== Saccharomyces cerevisiae Protein ARG5,6, mitochondrial (ARG5,6) [Q01217] ==

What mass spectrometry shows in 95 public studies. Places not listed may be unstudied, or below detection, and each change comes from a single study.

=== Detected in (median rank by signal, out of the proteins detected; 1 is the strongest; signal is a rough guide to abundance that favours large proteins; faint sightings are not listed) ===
meiotic cells | #220 of 2600 (1 study)
cultured cells | #480 of 3100 (78 studies, middle half 230 to 810)
colonies | #1400 of 2500 (1 study)

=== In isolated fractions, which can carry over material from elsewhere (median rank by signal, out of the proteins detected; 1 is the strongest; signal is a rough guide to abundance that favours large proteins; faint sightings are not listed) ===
cultured cells, 3,000 g pellet | #82 of 3900 (1 study)
cultured cells, 1,000 g pellet | #110 of 3900 (1 study)
cultured cells, 6,000 g pellet | #230 of 4000 (1 study)
cultured cells, mitochondria | #270 of 2700 (6 studies, 120 to 480)
cultured cells, crude membranes | #390 of 3500 (1 study)
cultured cells, soluble fraction | #380 of 2200 (2 studies, 300 to 450)
cultured cells, chromatin | #600 of 4300 (2 studies, 280 to 910)
cultured cells, insoluble fraction | #560 of 2800 (1 study)
cultured cells, vacuoles | #490 of 2100 (1 study)
cultured cells, nucleus | #660 of 3400 (2 studies, 600 to 720)
cultured cells, ER membranes, Rtn1 immunoisolation | #610 of 2300 (1 study)

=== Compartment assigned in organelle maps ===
mitochondrion | yeast cells

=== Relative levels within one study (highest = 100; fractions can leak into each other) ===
fractions of cultured cells: whole 100, crude membranes 51, carbonate-washed membranes 32, ER membranes, Rtn1 immunoisolation 24
fractions of cultured cells: 3,000 g pellet 100, 1,000 g pellet 79, 6,000 g pellet 27, 12,000 g pellet 1, down to cytosol 1

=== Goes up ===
soluble fraction of Saccharomyces cerevisiae cultures | 42 °C for 30 min then recovery at 25 °C vs 25 °C | 5.9× (n=3)
ymr1∆ inp53∆ mutant Saccharomyces cerevisiae cells | tryptophan-lacking vs tryptophan-containing medium, both in hydroxyurea | 4.5× (n=3)
Saccharomyces cerevisiae W303-derived yeast cells | pho81 deletion vs wild type, both under phosphate starvation | 1.6× (n=3)
Saccharomyces cerevisiae W303-derived yeast cells | atg13 pho81 double deletion vs wild type, both under phosphate starvation | 1.5× (n=3)

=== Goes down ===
wild-type Saccharomyces cerevisiae cells grown in SCD medium | tunicamycin (4 h) vs untreated | 1.9× (n=4)
wild-type Saccharomyces cerevisiae cells grown in SCD medium | rpn4 deletion vs wild type, both untreated | 2.1× (n=4)
Saccharomyces cerevisiae chemostat cultures at dilution rate 0.2 per hour | nitrogen limitation (C/N 30) vs carbon limitation | 1.3× (n=2)
BY4741 yeast cells | NatA catalytic subunit (naa10) knockout vs wild type, both in synthetic complete medium at 30 °C | 2.1× (n=4)
Saccharomyces cerevisiae bioethanol strain Ethanol Red grown in anaerobic glucose-limited chemostats | 12 °C vs 30 °C | 2.2× (n=3)
Saccharomyces cerevisiae cells grown in synthetic complete glucose medium | ups1Δ vs wild type | 3× (n=4)
Saccharomyces cerevisiae BY4741 yeast cells | spe1 deletion vs wild type, both under 6 h nitrogen starvation | 1.9× (n=4)
whole-cell homogenate of Saccharomyces cerevisiae (strain SSY122) cells grown in SCD medium | 8 mM DTT (2 h) vs untreated | 1.7× (n=3)
whole-cell homogenate of Saccharomyces cerevisiae (strain SSY122) cells grown in SCD medium | 2 ug/ml tunicamycin (3 h) vs untreated | 1.5× (n=3)
Saccharomyces cerevisiae cells | ethanol vs glucose as carbon source, wild type | 1.8× (n=4)
Saccharomyces cerevisiae cells | strain YSy764 vs wild-type BY4741, both in SCG medium | 1.8× (n=3)

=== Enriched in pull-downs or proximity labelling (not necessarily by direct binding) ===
anti-HA pull-downs from Saccharomyces cerevisiae cell lysates | HA-PUB1 mutant N pull-down vs background control pull-down | 3.2× (n=5)
anti-ALFA pull-downs from Saccharomyces cerevisiae cells | ALFA-tagged Lcb1 lacking transmembrane helix 1 pull-down vs untagged control pull-down | 6.2× (n=3)
streptavidin pull-downs of biotinylated proteins from isolated mitochondria of Saccharomyces cerevisiae | intermembrane space APEX vs no APEX, wild type | 2.3× (n=4)

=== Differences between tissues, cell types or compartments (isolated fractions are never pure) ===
high-speed sedimentation fractions of cross-linked lysate of Saccharomyces cerevisiae cells expressing Myc-tagged Tpk3 | pellet vs supernatant fraction, unstressed | 6.7× lower (n=3)
Saccharomyces cerevisiae cells expressing Elo3 bait grown in SCD complete medium | Elo3-isolated ER membranes vs whole cell lysate | 2.3× lower (n=3)
Saccharomyces cerevisiae cells expressing Rtn1 bait grown in SCD complete medium | Rtn1-isolated ER membranes vs whole cell lysate | 1.9× lower (n=3)